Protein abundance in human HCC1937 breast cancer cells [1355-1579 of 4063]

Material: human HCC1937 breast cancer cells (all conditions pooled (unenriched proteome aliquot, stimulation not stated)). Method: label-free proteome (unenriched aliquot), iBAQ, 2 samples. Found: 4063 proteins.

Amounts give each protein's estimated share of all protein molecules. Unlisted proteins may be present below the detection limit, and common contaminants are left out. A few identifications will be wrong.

{"symbol": "ATP5F1D", "protein": "ATP synthase F(1) complex subunit delta, mitochondrial", "abundance (ppm)": 85}
{"symbol": "CLINT1", "protein": "Clathrin interactor 1", "abundance (ppm)": 85}
{"symbol": "FAM98B", "protein": "Protein FAM98B", "abundance (ppm)": 84}
{"symbol": "GIPC1", "protein": "PDZ domain-containing protein GIPC1", "abundance (ppm)": 84}
{"symbol": "MX1", "protein": "Interferon-induced GTP-binding protein Mx1", "abundance (ppm)": 84}
{"symbol": "LMNB2", "protein": "Lamin-B2", "abundance (ppm)": 84}
{"symbol": "SELENBP1", "protein": "Methanethiol oxidase", "abundance (ppm)": 84}
{"symbol": "CORO1B", "protein": "Coronin-1B", "abundance (ppm)": 84}
{"symbol": "ANKRD22", "protein": "Ankyrin repeat domain-containing protein 22", "abundance (ppm)": 84}
{"symbol": "MSH2", "protein": "DNA mismatch repair protein Msh2", "abundance (ppm)": 84}
{"symbol": "IPO7", "protein": "Importin-7", "abundance (ppm)": 83}
{"symbol": "NDUFB1", "protein": "NADH dehydrogenase [ubiquinone] 1 beta subcomplex subunit 1", "abundance (ppm)": 83}
{"symbol": "RNPS1", "protein": "RNA-binding protein with serine-rich domain 1", "abundance (ppm)": 83}
{"symbol": "NASP", "protein": "Nuclear autoantigenic sperm protein", "abundance (ppm)": 83}
{"symbol": "CELF1", "protein": "CUGBP Elav-like family member 1", "abundance (ppm)": 83}
{"symbol": "LCMT1", "protein": "Leucine carboxyl methyltransferase 1", "abundance (ppm)": 83}
{"symbol": "PRPS1/PRPS1L1", "protein": "Ribose-phosphate pyrophosphokinase 1", "abundance (ppm)": 83}
{"symbol": "AS3MT", "protein": "Arsenite methyltransferase", "abundance (ppm)": 82}
{"symbol": "PRKAR2A", "protein": "cAMP-dependent protein kinase type II-alpha regulatory subunit", "abundance (ppm)": 82}
{"symbol": "EWSR1", "protein": "RNA-binding protein EWS", "abundance (ppm)": 82}
{"symbol": "RCC1", "protein": "Regulator of chromosome condensation", "abundance (ppm)": 82}
{"symbol": "URM1", "protein": "Ubiquitin-related modifier 1", "abundance (ppm)": 82}
{"symbol": "TIMM10", "protein": "Mitochondrial import inner membrane translocase subunit Tim10", "abundance (ppm)": 82}
{"symbol": "KLC1", "protein": "Kinesin light chain 1", "abundance (ppm)": 82}
{"symbol": "MRPL15", "protein": "Large ribosomal subunit protein uL15m", "abundance (ppm)": 82}
{"symbol": "TNPO1", "protein": "Transportin-1", "abundance (ppm)": 82}
{"symbol": "PTRHD1", "protein": "Putative peptidyl-tRNA hydrolase PTRHD1", "abundance (ppm)": 82}
{"symbol": "STAM", "protein": "Signal transducing adapter molecule 1", "abundance (ppm)": 82}
{"symbol": "GLTP", "protein": "Glycolipid transfer protein", "abundance (ppm)": 82}
{"symbol": "ANXA8L1/ANXA8", "protein": "Annexin A8-like protein 1", "abundance (ppm)": 81}
{"symbol": "AP2A1", "protein": "AP-2 complex subunit alpha-1", "abundance (ppm)": 81}
{"symbol": "MOGS", "protein": "Mannosyl-oligosaccharide glucosidase", "abundance (ppm)": 81}
{"symbol": "RAB5A", "protein": "Ras-related protein Rab-5A", "abundance (ppm)": 81}
{"symbol": "CD63", "protein": "CD63 antigen", "abundance (ppm)": 80}
{"symbol": "SRPRB", "protein": "Signal recognition particle receptor subunit beta", "abundance (ppm)": 80}
{"symbol": "UBE2Z", "protein": "Ubiquitin-conjugating enzyme E2 Z", "abundance (ppm)": 80}
{"symbol": "FXR1", "protein": "RNA-binding protein FXR1", "abundance (ppm)": 80}
{"symbol": "MRPS34", "protein": "Small ribosomal subunit protein mS34", "abundance (ppm)": 80}
{"symbol": "CLU", "protein": "Clusterin", "abundance (ppm)": 79}
{"symbol": "CHMP1A", "protein": "Charged multivesicular body protein 1a", "abundance (ppm)": 79}
{"symbol": "SLC1A5", "protein": "Neutral amino acid transporter B(0)", "abundance (ppm)": 79}
{"symbol": "PEF1", "protein": "Peflin", "abundance (ppm)": 78}
{"symbol": "ATPAF1", "protein": "ATP synthase mitochondrial F1 complex assembly factor 1", "abundance (ppm)": 78}
{"symbol": "PDCD4", "protein": "Programmed cell death protein 4", "abundance (ppm)": 78}
{"symbol": "PTGES2", "protein": "Prostaglandin E synthase 2", "abundance (ppm)": 78}
{"symbol": "EIF4G2", "protein": "Eukaryotic translation initiation factor 4 gamma 2", "abundance (ppm)": 78}
{"symbol": "ANXA10", "protein": "Annexin A10", "abundance (ppm)": 78}
{"symbol": "PCNP", "protein": "PEST proteolytic signal-containing nuclear protein", "abundance (ppm)": 78}
{"symbol": "ATP6V1B2", "protein": "V-type proton ATPase subunit B, brain isoform", "abundance (ppm)": 78}
{"symbol": "AP3M1", "protein": "AP-3 complex subunit mu-1", "abundance (ppm)": 78}
{"symbol": "CTNNBL1", "protein": "Beta-catenin-like protein 1", "abundance (ppm)": 78}
{"symbol": "G3BP2", "protein": "Ras GTPase-activating protein-binding protein 2", "abundance (ppm)": 77}
{"symbol": "NAGK", "protein": "N-acetyl-D-glucosamine kinase", "abundance (ppm)": 77}
{"symbol": "RFC5", "protein": "Replication factor C subunit 5", "abundance (ppm)": 77}
{"symbol": "MAPK3", "protein": "Mitogen-activated protein kinase 3", "abundance (ppm)": 76}
{"symbol": "SACM1L", "protein": "Phosphatidylinositol-3-phosphatase SAC1", "abundance (ppm)": 76}
{"symbol": "DTYMK", "protein": "Thymidylate kinase", "abundance (ppm)": 76}
{"symbol": "CAD", "protein": "Multifunctional protein CAD", "abundance (ppm)": 76}
{"symbol": "PPID", "protein": "Peptidyl-prolyl cis-trans isomerase D", "abundance (ppm)": 76}
{"symbol": "PYCR3", "protein": "Pyrroline-5-carboxylate reductase 3", "abundance (ppm)": 76}
{"symbol": "TRAPPC4", "protein": "Trafficking protein particle complex subunit 4", "abundance (ppm)": 76}
{"symbol": "TMOD3", "protein": "Tropomodulin-3", "abundance (ppm)": 76}
{"symbol": "MRPL16", "protein": "Large ribosomal subunit protein uL16m", "abundance (ppm)": 76}
{"symbol": "MRPL1", "protein": "Large ribosomal subunit protein uL1m", "abundance (ppm)": 76}
{"symbol": "TST", "protein": "Thiosulfate sulfurtransferase", "abundance (ppm)": 76}
{"symbol": "DAZAP1", "protein": "DAZ-associated protein 1", "abundance (ppm)": 76}
{"symbol": "WBP2", "protein": "WW domain-binding protein 2", "abundance (ppm)": 76}
{"symbol": "YBX1", "protein": "Y-box-binding protein 1", "abundance (ppm)": 76}
{"symbol": "MRE11", "protein": "Double-strand break repair protein MRE11", "abundance (ppm)": 76}
{"symbol": "ACSL1", "protein": "Long-chain-fatty-acid--CoA ligase 1", "abundance (ppm)": 76}
{"symbol": "MYH14", "protein": "Myosin-14", "abundance (ppm)": 75}
{"symbol": "LZIC", "protein": "Protein LZIC", "abundance (ppm)": 75}
{"symbol": "MRI1", "protein": "Methylthioribose-1-phosphate isomerase", "abundance (ppm)": 75}
{"symbol": "NDUFV2", "protein": "NADH dehydrogenase [ubiquinone] flavoprotein 2, mitochondrial", "abundance (ppm)": 75}
{"symbol": "SQSTM1", "protein": "Sequestosome-1", "abundance (ppm)": 75}
{"symbol": "TIMMDC1", "protein": "Complex I assembly factor TIMMDC1, mitochondrial", "abundance (ppm)": 75}
{"symbol": "WLS", "protein": "Protein wntless homolog", "abundance (ppm)": 75}
{"symbol": "TIGAR", "protein": "Fructose-2,6-bisphosphatase TIGAR", "abundance (ppm)": 75}
{"symbol": "YIPF3", "protein": "Protein YIPF3", "abundance (ppm)": 75}
{"symbol": "LANCL1", "protein": "Glutathione S-transferase LANCL1", "abundance (ppm)": 74}
{"symbol": "SYNJ2BP", "protein": "Synaptojanin-2-binding protein", "abundance (ppm)": 74}
{"symbol": "MRPL27", "protein": "Large ribosomal subunit protein bL27m", "abundance (ppm)": 74}
{"symbol": "ALDOC", "protein": "Fructose-bisphosphate aldolase C", "abundance (ppm)": 74}
{"symbol": "NIF3L1", "protein": "NIF3-like protein 1", "abundance (ppm)": 74}
{"symbol": "RRM1", "protein": "Ribonucleoside-diphosphate reductase large subunit", "abundance (ppm)": 73}
{"symbol": "BST2", "protein": "Bone marrow stromal antigen 2", "abundance (ppm)": 73}
{"symbol": "DAP3", "protein": "Small ribosomal subunit protein mS29", "abundance (ppm)": 73}
{"symbol": "STAU1", "protein": "Double-stranded RNA-binding protein Staufen homolog 1", "abundance (ppm)": 73}
{"symbol": "CSTF1", "protein": "Cleavage stimulation factor subunit 1", "abundance (ppm)": 72}
{"symbol": "UBA6", "protein": "Ubiquitin-like modifier-activating enzyme 6", "abundance (ppm)": 72}
{"symbol": "MOB1A", "protein": "MOB kinase activator 1A", "abundance (ppm)": 72}
{"symbol": "CRAT", "protein": "Carnitine O-acetyltransferase", "abundance (ppm)": 72}
{"symbol": "ALDH6A1", "protein": "Methylmalonate-semialdehyde/malonate-semialdehyde dehydrogenase [acylating], mitochondrial", "abundance (ppm)": 72}
{"symbol": "NTPCR", "protein": "Cancer-related nucleoside-triphosphatase", "abundance (ppm)": 72}
{"symbol": "NDUFB6", "protein": "NADH dehydrogenase [ubiquinone] 1 beta subcomplex subunit 6", "abundance (ppm)": 72}
{"symbol": "MPP7", "protein": "MAGUK p55 subfamily member 7", "abundance (ppm)": 72}
{"symbol": "DDX46", "protein": "Probable ATP-dependent RNA helicase DDX46", "abundance (ppm)": 71}
{"symbol": "ESRP1", "protein": "Epithelial splicing regulatory protein 1", "abundance (ppm)": 71}
{"symbol": "GPR107", "protein": "Protein GPR107", "abundance (ppm)": 71}
{"symbol": "ABCD3", "protein": "ATP-binding cassette sub-family D member 3", "abundance (ppm)": 71}
{"symbol": "ALG2", "protein": "Alpha-1,3/1,6-mannosyltransferase ALG2", "abundance (ppm)": 71}
{"symbol": "CFDP1", "protein": "Craniofacial development protein 1", "abundance (ppm)": 71}
{"symbol": "KPNA3", "protein": "Importin subunit alpha-4", "abundance (ppm)": 71}
{"symbol": "PAIP1", "protein": "Polyadenylate-binding protein-interacting protein 1", "abundance (ppm)": 71}
{"symbol": "MRPL47", "protein": "Large ribosomal subunit protein uL29m", "abundance (ppm)": 71}
{"symbol": "CDK5RAP3", "protein": "CDK5 regulatory subunit-associated protein 3", "abundance (ppm)": 71}
{"symbol": "IRF6", "protein": "Interferon regulatory factor 6", "abundance (ppm)": 71}
{"symbol": "EIF5B", "protein": "Eukaryotic translation initiation factor 5B", "abundance (ppm)": 71}
{"symbol": "IGF2BP3", "protein": "Insulin-like growth factor 2 mRNA-binding protein 3", "abundance (ppm)": 71}
{"symbol": "P4HA2", "protein": "Prolyl 4-hydroxylase subunit alpha-2", "abundance (ppm)": 70}
{"symbol": "TMEM256", "protein": "Transmembrane protein 256", "abundance (ppm)": 70}
{"symbol": "FAF2", "protein": "FAS-associated factor 2", "abundance (ppm)": 70}
{"symbol": "NAE1", "protein": "NEDD8-activating enzyme E1 regulatory subunit", "abundance (ppm)": 70}
{"symbol": "TTC9C", "protein": "Tetratricopeptide repeat protein 9C", "abundance (ppm)": 70}
{"symbol": "THUMPD1", "protein": "THUMP domain-containing protein 1", "abundance (ppm)": 70}
{"symbol": "COLGALT1", "protein": "Procollagen galactosyltransferase 1", "abundance (ppm)": 70}
{"symbol": "NFU1", "protein": "NFU1 iron-sulfur cluster scaffold homolog, mitochondrial", "abundance (ppm)": 69}
{"symbol": "ST14", "protein": "Suppressor of tumorigenicity 14 protein", "abundance (ppm)": 69}
{"symbol": "PIP4K2C", "protein": "Phosphatidylinositol 5-phosphate 4-kinase type-2 gamma", "abundance (ppm)": 69}
{"symbol": "SAE1", "protein": "SUMO-activating enzyme subunit 1", "abundance (ppm)": 69}
{"symbol": "MYO6", "protein": "Unconventional myosin-VI", "abundance (ppm)": 68}
{"symbol": "ITGAV", "protein": "Integrin alpha-V", "abundance (ppm)": 68}
{"symbol": "MGST3", "protein": "Glutathione S-transferase 3, mitochondrial", "abundance (ppm)": 68}
{"symbol": "RRAS", "protein": "Ras-related protein R-Ras", "abundance (ppm)": 68}
{"symbol": "RPA1", "protein": "Replication protein A 70 kDa DNA-binding subunit", "abundance (ppm)": 68}
{"symbol": "RSU1", "protein": "Ras suppressor protein 1", "abundance (ppm)": 68}
{"symbol": "CMC1", "protein": "COX assembly mitochondrial protein homolog", "abundance (ppm)": 68}
{"symbol": "CUL2", "protein": "Cullin-2", "abundance (ppm)": 68}
{"symbol": "GNL1", "protein": "Guanine nucleotide-binding protein-like 1", "abundance (ppm)": 68}
{"symbol": "MEMO1", "protein": "Protein MEMO1", "abundance (ppm)": 67}
{"symbol": "CYFIP1", "protein": "Cytoplasmic FMR1-interacting protein 1", "abundance (ppm)": 67}
{"symbol": "KYNU", "protein": "Kynureninase", "abundance (ppm)": 67}
{"symbol": "ACSF2", "protein": "Medium-chain acyl-CoA ligase ACSF2, mitochondrial", "abundance (ppm)": 67}
{"symbol": "CLTA", "protein": "Clathrin light chain A", "abundance (ppm)": 67}
{"symbol": "TPMT", "protein": "Thiopurine S-methyltransferase", "abundance (ppm)": 66}
{"symbol": "AGK", "protein": "Acylglycerol kinase, mitochondrial", "abundance (ppm)": 66}
{"symbol": "SRSF6", "protein": "Serine/arginine-rich splicing factor 6", "abundance (ppm)": 66}
{"symbol": "GDI1", "protein": "Rab GDP dissociation inhibitor alpha", "abundance (ppm)": 66}
{"symbol": "ARFGAP1", "protein": "ADP-ribosylation factor GTPase-activating protein 1", "abundance (ppm)": 66}
{"symbol": "ITGB4", "protein": "Integrin beta-4", "abundance (ppm)": 66}
{"symbol": "SCAMP3", "protein": "Secretory carrier-associated membrane protein 3", "abundance (ppm)": 66}
{"symbol": "MYG1", "protein": "MYG1 exonuclease", "abundance (ppm)": 66}
{"symbol": "NDUFA9", "protein": "NADH dehydrogenase [ubiquinone] 1 alpha subcomplex subunit 9, mitochondrial", "abundance (ppm)": 66}
{"symbol": "COMMD9", "protein": "COMM domain-containing protein 9", "abundance (ppm)": 66}
{"symbol": "NDUFA10", "protein": "NADH dehydrogenase [ubiquinone] 1 alpha subcomplex subunit 10, mitochondrial", "abundance (ppm)": 65}
{"symbol": "CARM1", "protein": "Histone-arginine methyltransferase CARM1", "abundance (ppm)": 65}
{"symbol": "PC", "protein": "Pyruvate carboxylase, mitochondrial", "abundance (ppm)": 65}
{"symbol": "GCDH", "protein": "Glutaryl-CoA dehydrogenase, mitochondrial", "abundance (ppm)": 65}
{"symbol": "RWDD1", "protein": "RWD domain-containing protein 1", "abundance (ppm)": 65}
{"symbol": "TMEM43", "protein": "Transmembrane protein 43", "abundance (ppm)": 65}
{"symbol": "TIMM8B", "protein": "Mitochondrial import inner membrane translocase subunit Tim8 B", "abundance (ppm)": 65}
{"symbol": "NAPG", "protein": "Gamma-soluble NSF attachment protein", "abundance (ppm)": 65}
{"symbol": "PYGL", "protein": "Glycogen phosphorylase, liver form", "abundance (ppm)": 65}
{"symbol": "COPS3", "protein": "COP9 signalosome complex subunit 3", "abundance (ppm)": 65}
{"symbol": "RAP2C", "protein": "Ras-related protein Rap-2c", "abundance (ppm)": 65}
{"symbol": "SCRIB", "protein": "Protein scribble homolog", "abundance (ppm)": 65}
{"symbol": "ACADSB", "protein": "Short/branched chain specific acyl-CoA dehydrogenase, mitochondrial", "abundance (ppm)": 65}
{"symbol": "GNG10", "protein": "Guanine nucleotide-binding protein G(I)/G(S)/G(O) subunit gamma-10", "abundance (ppm)": 64}
{"symbol": "CHMP2A", "protein": "Charged multivesicular body protein 2a", "abundance (ppm)": 64}
{"symbol": "EIF2B1", "protein": "Translation initiation factor eIF2B subunit alpha", "abundance (ppm)": 64}
{"symbol": "PPP2R2A", "protein": "Serine/threonine-protein phosphatase 2A 55 kDa regulatory subunit B alpha isoform", "abundance (ppm)": 64}
{"symbol": "ATXN10", "protein": "Ataxin-10", "abundance (ppm)": 64}
{"symbol": "IDE", "protein": "Insulin-degrading enzyme", "abundance (ppm)": 64}
{"symbol": "TRMT10C", "protein": "tRNA methyltransferase 10 homolog C", "abundance (ppm)": 64}
{"symbol": "MRFAP1", "protein": "MORF4 family-associated protein 1", "abundance (ppm)": 64}
{"symbol": "POMP", "protein": "Proteasome maturation protein", "abundance (ppm)": 64}
{"symbol": "ATP5MF", "protein": "ATP synthase F(0) complex subunit f, mitochondrial", "abundance (ppm)": 64}
{"symbol": "CBR4", "protein": "3-oxoacyl-[acyl-carrier-protein] reductase", "abundance (ppm)": 64}
{"symbol": "OSBP", "protein": "Oxysterol-binding protein 1", "abundance (ppm)": 64}
{"symbol": "HGS", "protein": "Hepatocyte growth factor-regulated tyrosine kinase substrate", "abundance (ppm)": 64}
{"symbol": "TP53RK", "protein": "EKC/KEOPS complex subunit TP53RK", "abundance (ppm)": 64}
{"symbol": "CHMP4B", "protein": "Charged multivesicular body protein 4b", "abundance (ppm)": 64}
{"symbol": "USP10", "protein": "Ubiquitin carboxyl-terminal hydrolase 10", "abundance (ppm)": 63}
{"symbol": "SH3GLB1", "protein": "Endophilin-B1", "abundance (ppm)": 63}
{"symbol": "PTPN1", "protein": "Tyrosine-protein phosphatase non-receptor type 1", "abundance (ppm)": 63}
{"symbol": "SH3GL1", "protein": "Endophilin-A2", "abundance (ppm)": 63}
{"symbol": "SDCBP", "protein": "Syntenin-1", "abundance (ppm)": 63}
{"symbol": "NOMO2/NOMO3/NOMO1", "protein": "BOS complex subunit NOMO2", "abundance (ppm)": 63}
{"symbol": "RAE1", "protein": "mRNA export factor RAE1", "abundance (ppm)": 63}
{"symbol": "PEX11B", "protein": "Peroxisomal membrane protein 11B", "abundance (ppm)": 63}
{"symbol": "PPP3R1", "protein": "Calcineurin subunit B type 1", "abundance (ppm)": 63}
{"symbol": "STXBP3", "protein": "Syntaxin-binding protein 3", "abundance (ppm)": 63}
{"symbol": "FIS1", "protein": "Mitochondrial fission 1 protein", "abundance (ppm)": 63}
{"symbol": "COPS8", "protein": "COP9 signalosome complex subunit 8", "abundance (ppm)": 63}
{"symbol": "SPR", "protein": "Sepiapterin reductase", "abundance (ppm)": 63}
{"symbol": "SLC35B2", "protein": "Adenosine 3'-phospho 5'-phosphosulfate transporter 1", "abundance (ppm)": 62}
{"symbol": "MORF4L1", "protein": "Mortality factor 4-like protein 1", "abundance (ppm)": 62}
{"symbol": "HNRNPR", "protein": "Heterogeneous nuclear ribonucleoprotein R", "abundance (ppm)": 62}
{"symbol": "RBBP4", "protein": "Histone-binding protein RBBP4", "abundance (ppm)": 62}
{"symbol": "EBP", "protein": "3-beta-hydroxysteroid-Delta(8),Delta(7)-isomerase", "abundance (ppm)": 62}
{"symbol": "LYRM4", "protein": "LYR motif-containing protein 4", "abundance (ppm)": 62}
{"symbol": "HGH1", "protein": "Protein HGH1 homolog", "abundance (ppm)": 62}
{"symbol": "MZT2A/MZT2B", "protein": "Mitotic-spindle organizing protein 2A", "abundance (ppm)": 62}
{"symbol": "GALK1", "protein": "Galactokinase", "abundance (ppm)": 62}
{"symbol": "ACO1", "protein": "Cytoplasmic aconitate hydratase", "abundance (ppm)": 61}
{"symbol": "MRPL11", "protein": "Large ribosomal subunit protein uL11m", "abundance (ppm)": 61}
{"symbol": "TRA2B", "protein": "Transformer-2 protein homolog beta", "abundance (ppm)": 61}
{"symbol": "EMC1", "protein": "ER membrane protein complex subunit 1", "abundance (ppm)": 61}
{"symbol": "IPO9", "protein": "Importin-9", "abundance (ppm)": 61}
{"symbol": "P4HA1", "protein": "Prolyl 4-hydroxylase subunit alpha-1", "abundance (ppm)": 61}
{"symbol": "AP2M1", "protein": "AP-2 complex subunit mu", "abundance (ppm)": 61}
{"symbol": "DNPEP", "protein": "Aspartyl aminopeptidase", "abundance (ppm)": 61}
{"symbol": "GOLPH3", "protein": "Golgi phosphoprotein 3", "abundance (ppm)": 61}
{"symbol": "GALE", "protein": "UDP-glucose 4-epimerase", "abundance (ppm)": 61}
{"symbol": "STX5", "protein": "Syntaxin-5", "abundance (ppm)": 61}
{"symbol": "SPCS2", "protein": "Signal peptidase complex subunit 2", "abundance (ppm)": 61}
{"symbol": "ACSL3", "protein": "Fatty acid CoA ligase Acsl3", "abundance (ppm)": 61}
{"symbol": "TIAL1", "protein": "Nucleolysin TIAR", "abundance (ppm)": 60}
{"symbol": "XPNPEP1", "protein": "Xaa-Pro aminopeptidase 1", "abundance (ppm)": 60}
{"symbol": "MPC2", "protein": "Mitochondrial pyruvate carrier 2", "abundance (ppm)": 60}
{"symbol": "MVD", "protein": "Diphosphomevalonate decarboxylase", "abundance (ppm)": 60}
{"symbol": "NT5C3A", "protein": "Cytosolic 5'-nucleotidase 3A", "abundance (ppm)": 60}
{"symbol": "NENF", "protein": "Neudesin", "abundance (ppm)": 60}
{"symbol": "PDLIM7", "protein": "PDZ and LIM domain protein 7", "abundance (ppm)": 60}
{"symbol": "GMPR2", "protein": "GMP reductase 2", "abundance (ppm)": 60}
{"symbol": "AIP", "protein": "AH receptor-interacting protein", "abundance (ppm)": 60}
{"symbol": "SMN1", "protein": "Survival motor neuron protein", "abundance (ppm)": 60}
{"symbol": "PPP4C", "protein": "Serine/threonine-protein phosphatase 4 catalytic subunit", "abundance (ppm)": 60}
{"symbol": "DDRGK1", "protein": "DDRGK domain-containing protein 1", "abundance (ppm)": 60}
{"symbol": "NLN", "protein": "Neurolysin, mitochondrial", "abundance (ppm)": 60}
{"symbol": "ABCF1", "protein": "ATP-binding cassette sub-family F member 1", "abundance (ppm)": 60}
{"symbol": "H1-0", "protein": "Histone H1.0", "abundance (ppm)": 60}
{"symbol": "CRK", "protein": "Adapter molecule crk", "abundance (ppm)": 60}
{"symbol": "CARS1", "protein": "Cysteine--tRNA ligase, cytoplasmic", "abundance (ppm)": 60}
{"symbol": "SEC62", "protein": "Translocation protein SEC62", "abundance (ppm)": 59}